## Clostridioides difficile pepD – Cytosol non-specific dipeptidase

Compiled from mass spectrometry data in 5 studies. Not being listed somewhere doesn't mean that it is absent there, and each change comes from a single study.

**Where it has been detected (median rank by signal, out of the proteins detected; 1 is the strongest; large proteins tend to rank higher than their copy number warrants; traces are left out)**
spores  rank 81 of 1100 (1 study)
cultured cells  rank 110 of 1600 (3 studies, 100 to 140)
cultured cells (Clostridioides difficile with Agathobacter rectalis)  rank 170 of 1700 (1 study)

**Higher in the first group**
spores vs vegetative cells [spores of Clostridioides difficile 630 vs vegetative cells of Clostridioides difficile 630 grown in culture]: 1.7× (n=3)